# Homo sapiens B2R8Y9, Tissue factor pathway inhibitor

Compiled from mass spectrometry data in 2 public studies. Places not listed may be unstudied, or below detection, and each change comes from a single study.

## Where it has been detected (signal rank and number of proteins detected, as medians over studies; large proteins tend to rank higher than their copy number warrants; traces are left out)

blood platelets; rank 1300 of 4100 (1 study)

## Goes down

HSV-1 infection 48 h vs 0 h [human gingival fibroblasts cultured in vitro]: 2.1x (n=3)
HSV-1 infection 72 h vs 0 h [human gingival fibroblasts cultured in vitro]: 1.8x (n=3)